**Concanamycin A versus DMSO in wild-type Saccharomyces cerevisiae grown in YPAD: metabolite changes**

Wild-type budding yeast grown in rich YPAD medium were treated with concanamycin A or with DMSO as a control. Concanamycin A inhibits the vacuolar H+-ATPase, so the vacuole can no longer acidify or hold amino acids by proton-coupled transport. It also induces mitochondrial-derived compartments. Whole-cell metabolites were measured by GC-MS after MSTFA derivatization.

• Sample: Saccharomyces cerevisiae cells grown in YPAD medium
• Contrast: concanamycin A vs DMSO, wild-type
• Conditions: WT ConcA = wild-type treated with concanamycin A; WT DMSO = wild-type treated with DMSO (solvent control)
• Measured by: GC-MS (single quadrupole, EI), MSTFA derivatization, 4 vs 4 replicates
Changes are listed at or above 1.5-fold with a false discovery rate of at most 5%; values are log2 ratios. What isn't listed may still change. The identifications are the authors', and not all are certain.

Of 109 compounds compared, 14 were higher and 17 lower in “WT ConcA” than in “WT DMSO”.

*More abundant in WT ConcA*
• Sorbitol; +2.9, 4/4 agree, q=3e-08
• Threitol; +2.6, 4/4 agree, q=6e-08
• Adenine; +2.3, 4/4 agree, q=7e-06
• Ribitol; +2.3, 4/4 agree, q=4e-07
• 2-Oxoglutaric acid; +1.9, 3/3 agree, q=0.04
• 1,6-Anhydroglucose; +1.6, 4/4 agree, q=6e-05
• Glycerol; +1.4, 4/4 agree, q=1e-06
• Glutathione; +1.1, 4/4 agree, q=0.003
• Malic acid; +1.0, 4/4 agree, q=6e-05
• Putrescine; +0.9, 4/4 agree, q=0.03
• Pyroglutamic acid; +0.8, 4/4 agree, q=7e-05
• myo-Inositol; +0.7, 4/4 agree, q=5e-05
• Inosine; +0.7, 4/4 agree, q=0.009
• Fumaric acid; +0.6, 4/4 agree, q=0.01

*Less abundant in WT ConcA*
• Galactose; -3.9, 4/4 agree, q=2e-07
• Ornithine; -3.7, 4/4 agree, q=6e-05
• Lysine; -3.3, 4/4 agree, q=4e-07
• Citric acid; -3.3, 4/4 agree, q=6e-08
• N-Acetyllysine; -3.2, 4/4 agree, q=4e-07
• Isocitric acid; -2.8, 4/4 agree, q=7e-07
• Pyrophosphate; -2.7, 4/4 agree, q=0.002
• Phosphoenolpyruvic acid; -2.4, 4/4 agree, q=0.002
• Guanine; -2.1, 2/2 agree, q=0.0007
• Azelaic acid; -2.0, 4/4 agree, q=0.003
• Urea; -1.6, 4/4 agree, q=5e-05
• Hypoxanthine; -1.6, 4/4 agree, q=0.001
• Serine; -1.2, 4/4 agree, q=6e-07
• Phenylalanine; -1.0, 4/4 agree, q=2e-05
• Alanine; -0.7, 4/4 agree, q=0.0001
• Tyrosine; -0.7, 4/4 agree, q=0.003
• Leucine; -0.6, 4/4 agree, q=0.001

Lysine, ornithine and N-acetyllysine fall about ten-fold, consistent with loss of the vacuolar pool of basic amino acids. Citrate and isocitrate also drop. Several polyols, including sorbitol, threitol and ribitol, rise.